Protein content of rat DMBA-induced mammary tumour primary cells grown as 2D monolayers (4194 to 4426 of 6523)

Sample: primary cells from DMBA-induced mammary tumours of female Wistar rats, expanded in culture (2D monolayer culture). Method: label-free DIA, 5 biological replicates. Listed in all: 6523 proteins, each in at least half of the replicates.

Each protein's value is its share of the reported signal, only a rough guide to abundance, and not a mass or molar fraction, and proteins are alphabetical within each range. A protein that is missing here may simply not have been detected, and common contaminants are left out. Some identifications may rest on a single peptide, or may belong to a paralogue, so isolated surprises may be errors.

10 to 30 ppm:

| symbol | protein |
| --- | --- |
| AABR07013086.1 | Glyceraldehyde 3-phosphate dehydrogenase catalytic domain-containing protein |
| AABR07021573.2 | Similar to Actin, cytoplasmic 2 (Gamma-actin) |
| Abcg3 | ATP-binding cassette, subfamily G (WHITE), member 3 |
| Abhd6 | Monoacylglycerol lipase ABHD6 |
| Acsbg3 | Similar to gonadotropin-regulated long chain acyl-CoA synthetase |
| Adcy3 | Adenylate cyclase type 3 |
| Agap3 | ArfGAP with GTPase domain, ankyrin repeat and PH domain 3 |
| Aldh5a1 | Succinate-semialdehyde dehydrogenase, mitochondrial |
| Amacr | Alpha-methylacyl-CoA racemase |
| Ankle2 | Ankyrin repeat and LEM domain-containing protein 2 |
| Ankrd50 | Ankyrin repeat domain 50 |
| Anln | Anillin, actin binding protein |
| Apaf1 | Apoptotic protease-activating factor 1 |
| Arhgap35 | Rho GTPase-activating protein 35 |
| Arhgap5 | Rho GTPase activating protein 5 |
| Arhgef12 | Rho guanine nucleotide exchange factor 12 |
| Arhgef17 | Rho guanine nucleotide exchange factor 17 |
| Armc8 | Armadillo repeat-containing protein 8 |
| Atf2 | Cyclic AMP-dependent transcription factor ATF-2 |
| Atg2a | Autophagy related 2A |
| Atg7 | Ubiquitin-like modifier-activating enzyme ATG7 |
| Aven | Apoptosis and caspase activation inhibitor |
| Bloc1s1 | Biogenesis of lysosome-related organelles complex 1 subunit 1 |
| C2cd2l | C2CD2-like |
| Casp9 | Caspase-9 |
| Ccm2 | CCM2 scaffold protein |
| Cdc42bpa | Serine/threonine-protein kinase MRCK alpha |
| Cdkn2c | Cyclin-dependent kinase inhibitor 2C |
| Cemip2 | hyaluronoglucosaminidase |
| Cfap418 | Cilia- and flagella-associated protein 418 |
| Chst14 | Carbohydrate sulfotransferase |
| Chtop | Chromatin target of PRMT1 protein |
| Ciao2a | Cytosolic iron-sulfur assembly component 2A |
| Cip2a | Cellular inhibitor of PP2A |
| Cln6 | CLN6, transmembrane ER protein |
| Cmtm6 | CKLF-like MARVEL transmembrane domain containing 6 |
| Cnot10 | CCR4-NOT transcription complex subunit 10 |
| Cnot4 | CCR4-NOT transcription complex, subunit 4 |
| Cnst | Consortin, connexin sorting protein |
| Coa6 | Cytochrome c oxidase assembly factor 6 |
| Cog7 | Conserved oligomeric Golgi complex subunit 7 |
| Col5a1 | Collagen alpha-1(V) chain |
| Commd8 | COMM domain containing 8 |
| Coq3 | Ubiquinone biosynthesis O-methyltransferase, mitochondrial |
| Csrp2 | Cysteine and glycine-rich protein 2 |
| Ctnnbip1 | Catenin, beta-interacting protein 1 |
| Custos | Protein CUSTOS |
| Cyp4b1 | Cytochrome P450 4B1 |
| Cyth2/Cyth3/Cyth1 | Cytohesin-2 |
| Dars2 | Aspartate--tRNA ligase, mitochondrial |
| Ddx10 | ATP-dependent RNA helicase |
| Ddx41 | RNA helicase |
| Dnajb12 | DnaJ heat shock protein family (Hsp40) member B12 |
| Dpep1 | Dipeptidase 1 |
| Dph2 | 2-(3-amino-3-carboxypropyl)histidine synthase subunit 2 |
| Dsp | Desmoplakin |
| Dtd2 | D-aminoacyl-tRNA deacylase |
| Dusp22 | Dual specificity phosphatase 22 |
| Ednra | Endothelin-1 receptor |
| Eef1akmt4 | EEF1A lysine methyltransferase 4 |
| Eif1ad | Probable RNA-binding protein EIF1AD |
| Eral1 | GTPase Era, mitochondrial |
| Eri1 | 3'-5' exoribonuclease 1 |
| Exosc1 | Exosome component 1 |
| Exosc8 | Exosome component 8 |
| Fam76b | Family with sequence similarity 76, member B |
| Fam89b | Leucine repeat adapter protein 25 |
| Fam8a1 | Family with sequence similarity 8, member A1 |
| Fbxl20 | F-box/LRR-repeat protein 20 |
| Fchsd1 | FCH and double SH3 domains 1 |
| Fmnl3 | Formin-like 3 |
| Fntb | Protein farnesyltransferase subunit beta |
| G4 | Uncharacterized protein C6orf47 homolog |
| Gar1 | H/ACA ribonucleoprotein complex subunit 1 |
| Gde1 | Glycerophosphodiester phosphodiesterase 1 |
| Gfm2 | Ribosome-releasing factor 2, mitochondrial |
| Gigyf1 | GRB10 interacting GYF protein 1 |
| Glrx2 | Glutaredoxin-2, mitochondrial |
| Glt8d2 | Glycosyltransferase 8 domain containing 2 |
| Gpat3 | Glycerol-3-phosphate acyltransferase 3 |
| Gprin3 | GPRIN family member 3 |
| Gpt2 | alanine transaminase |
| Gstm7 | Glutathione S-transferase Mu 7 |
| Gtf2e2 | Transcription initiation factor IIE subunit beta |
| Hmga2 | High mobility group AT-hook 2 |
| Hspb7 | Heat shock protein beta-7 |
| Ilkap | Integrin-linked kinase-associated serine/threonine phosphatase 2C |
| Inpp5f | Inositol polyphosphate-5-phosphatase F |
| Inpp5k | Inositol polyphosphate-5-phosphatase K |
| Ireb2 | Iron-responsive element-binding protein 2 |
| Irf2bp1 | Interferon regulatory factor 2 binding protein 1 |
| Isoc2 | Isochorismatase domain-containing protein 2 |
| Itga11 | Integrin subunit alpha 11 |
| Kctd10 | BTB/POZ domain-containing adapter for CUL3-mediated RhoA degradation protein 3 |
| Kdm3b | Lysine-specific demethylase |
| Kif15 | Kinesin-like protein KIF15 |
| Kif4a | Kinesin family member 4A |
| Kxd1 | KxDL motif-containing protein 1 |
| Lars2 | leucine--tRNA ligase |
| Ldhd | Lactate dehydrogenase D |
| Lims2 | LIM and senescent cell antigen-like-containing domain protein |
| Lmnb2 | Lamin B2 |
| Lrrc32 | Leucine rich repeat containing 32 |
| Lsm14b | LSM family member 14B |
| Manba | Beta-mannosidase |
| Mapk7 | Mitogen-activated protein kinase 7 |
| Mcmbp | Mini-chromosome maintenance complex-binding protein |
| Mef2c/Mef2d/Mef2a | Myocyte-specific enhancer factor 2C |
| Micall2 | MICAL-like protein 2 |
| Mideas | Mitotic deacetylase associated SANT domain protein |
| Mipep | Mitochondrial intermediate peptidase |
| Mitd1 | MIT domain-containing protein 1 |
| Mkln1 | Muskelin |
| Mospd2 | Motile sperm domain containing 2 |
| Mpv17 | Mitochondrial inner membrane protein Mpv17 |
| Mrpl13 | Mitochondrial ribosomal protein L13 |
| Mrpl38 | Large ribosomal subunit protein mL38 |
| Mrps16 | Mitochondrial ribosomal protein S16 |
| Mrps21 | Mitochondrial ribosomal protein S21 |
| Mrps35 | Mitochondrial ribosomal protein S35 |
| Mrto4 | Ribosome assembly factor mrt4 |
| Msto1 | Misato mitochondrial distribution and morphology regulator 1 |
| Mtif2 | Mitochondrial translational initiation factor 2 |
| Mtmr3 | Phosphatidylinositol-3,5-bisphosphate 3-phosphatase MTMR3 |
| Myd88 | Myeloid differentiation primary response protein MyD88 |
| Mzt1 | Mitotic spindle organizing protein 1 |
| Naf1 | H/ACA ribonucleoprotein complex non-core subunit NAF1 |
| Naprt | Nicotinate phosphoribosyltransferase |
| Ndor1 | NADPH-dependent diflavin oxidoreductase 1 |
| Ndufv3 | NADH dehydrogenase [ubiquinone] flavoprotein 3, mitochondrial |
| Nelfe | Negative elongation factor E |
| Nemp1 | Nuclear envelope integral membrane protein 1 |
| Neu1 | Sialidase-1 |
| Nf1 | Neurofibromin |
| Nmt2 | Glycylpeptide N-tetradecanoyltransferase |
| Nudt1 | Oxidized purine nucleoside triphosphate hydrolase |
| Ocrl | Inositol polyphosphate 5-phosphatase OCRL |
| Oxr1 | Oxidation resistance protein 1 |
| Paip2 | Polyadenylate-binding protein-interacting protein 2 |
| Pbx2 | PBX homeobox 2 |
| Pccb | Propionyl-CoA carboxylase beta chain, mitochondrial |
| Pcm1 | Pericentriolar material 1 |
| Pde4dip | Myomegalin |
| Pds5b | Sister chromatid cohesion protein PDS5 homolog B |
| Pex5 | Peroxisomal targeting signal 1 receptor |
| Phyh | Phytanoyl-CoA dioxygenase, peroxisomal |
| Pik3ca | Phosphatidylinositol 4,5-bisphosphate 3-kinase catalytic subunit alpha isoform |
| Plekhf2 | Pleckstrin homology and FYVE domain containing 2 |
| Poglut2 | Protein O-glucosyltransferase 2 |
| Poldip3 | DNA polymerase delta interacting protein 3 |
| Polr1g | RNA polymerase I subunit G |
| Polr2g | DNA-directed RNA polymerase II subunit RPB7 |
| Polr2i | DNA-directed RNA polymerase subunit |
| Postn | Periostin |
| Ppcdc | Phosphopantothenoylcysteine decarboxylase |
| Ppp2r5a | Serine/threonine-protein phosphatase 2A 56 kDa regulatory subunit |
| Prkce | Protein kinase C epsilon type |
| Prmt7 | Protein arginine N-methyltransferase 7 |
| Prrc2b | Proline-rich coiled-coil 2B |
| Ptdss1 | Phosphatidylserine synthase 1 |
| Rab24 | Max dimerization protein 3 |
| Rabep1 | Rab GTPase-binding effector protein 1 |
| Rabgef1 | RAB guanine nucleotide exchange factor 1 |
| Rars2 | arginine--tRNA ligase |
| Rbm4b | RNA-binding protein 4B |
| Rem2 | GTP-binding protein REM 2 |
| Rft1 | Protein RFT1 homolog |
| RGD1565685 | RGD1565685 protein |
| Rgs10 | Regulator of G-protein signaling 10 |
| Rgs3 | Regulator of G-protein signaling 3 |
| Rnf126 | RING-type E3 ubiquitin transferase |
| Rnf2 | E3 ubiquitin-protein ligase RING2 |
| Ror2 | Receptor tyrosine kinase-like orphan receptor 2 |
| Rptor | Regulatory associated protein of MTOR, complex 1 |
| Rrp1 | Ribosomal RNA processing 1 |
| Runx1 | Runt-related transcription factor 1 |
| Rusf1 | RUS family member 1 |
| Scoc | Short coiled-coil protein |
| Serpine2 | Glia-derived nexin |
| Slc11a2 | Natural resistance-associated macrophage protein 2 |
| Slc20a1 | Sodium-dependent phosphate transporter 1 |
| Slc25a13 | Electrogenic aspartate/glutamate antiporter SLC25A13, mitochondrial |
| Slc25a46 | Mitochondrial outer membrane protein SLC25A46 |
| Slc30a9 | Proton-coupled zinc antiporter SLC30A9, mitochondrial |
| Slc35b1 | Solute carrier family 35 member B1 |
| Slc35c1 | Solute carrier family 35 member C1 |
| Slc39a1 | Slc39a1 protein |
| Slc39a11 | Zinc transporter ZIP11 |
| Slc39a14 | Solute carrier family 39 member 14 |
| Slc4a1ap | Solute carrier family 4 member 1 adaptor protein |
| Slx9 | Family with sequence similarity 207, member A |
| Smarcc2 | SWI/SNF related, matrix associated, actin dependent regulator of chromatin, subfamily c, member 2 |
| Smg1 | non-specific serine/threonine protein kinase |
| Snx16 | Sorting nexin-16 |
| Spc24 | Kinetochore protein Spc24 |
| Srr | Serine racemase |
| Stambp | STAM-binding protein |
| Tcirg1 | V-type proton ATPase subunit a |
| Tmem123 | Porimin |
| Tmem147 | BOS complex subunit TMEM147 |
| Tmem181 | Transmembrane protein 181 |
| Tmem87b | Transmembrane protein 87B |
| Tmub1 | Transmembrane and ubiquitin-like domain-containing protein 1 |
| Tnip1 | TNFAIP3 interacting protein 1 |
| Trim33 | RING-type E3 ubiquitin transferase |
| Trip4 | Thyroid hormone receptor interactor 4 |
| Trmt10c | tRNA methyltransferase 10 homolog C |
| Tsen34 | tRNA-splicing endonuclease subunit Sen34 |
| Ttc17 | Tetratricopeptide repeat protein 17 |
| Tulp3 | Tubby-like protein |
| Ugt2b7/Ugt2b1 | UDP-glucuronosyltransferase 2B7 |
| Upf2 | UPF2, regulator of nonsense mediated mRNA decay |
| Uqcc4 | Ubiquinol-cytochrome-c reductase complex assembly factor 4 |
| Uqcc6 | Uncharacterized protein |
| Usp8 | ubiquitinyl hydrolase 1 |
| Vps13a | Vacuolar protein sorting 13 homolog A |
| Vps41 | Vacuolar protein sorting-associated protein 41 homolog |
| Vps52 | Vacuolar protein sorting-associated protein 52 homolog |
| Wdr20 | WD repeat domain 20 |
| Wdr44 | WD repeat-containing protein 44 |
| Wdr45 | WD repeat domain phosphoinositide-interacting protein 4 |
| Wdr45b | WD repeat domain 45B |
| Wdr54 | WD repeat domain 54 |
| Wdr81 | WD repeat-containing protein 81 |
| Wnt5a | Protein Wnt-5a |
| Xab2 | Pre-mRNA-splicing factor SYF1 |
| Zc2hc1a | Zinc finger, C2HC-type containing 1A |
| Zc3h13 | Zinc finger CCCH type containing 13 |
| Zc3h7a | Zinc finger CCCH type containing 7 A |
| Zdhhc13 | Palmitoyltransferase |
| Zfp516 | Zinc finger protein 516 |
| Zfp593 | Zinc finger protein 593 |
| Znf830 | Zinc finger protein 830 |